**Cacng4, Voltage-dependent calcium channel gamma-4 subunit in Rattus norvegicus**

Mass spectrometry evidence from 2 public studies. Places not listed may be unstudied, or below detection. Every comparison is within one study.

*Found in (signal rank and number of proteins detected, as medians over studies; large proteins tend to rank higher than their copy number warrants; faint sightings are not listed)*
- INS-1E cells  rank 6500 of 10000 (1 study)

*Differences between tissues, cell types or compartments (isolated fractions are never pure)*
- membrane fraction vs total lysate, in Rattus norvegicus INS-1E cells: 1.7-fold higher (n=3)

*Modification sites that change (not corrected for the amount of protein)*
- S226 phosphorylation (Q8VHW9): hyperosmotic stress vs untreated, in differentiated rat L6 myotubes: 3.7-fold higher (n=3)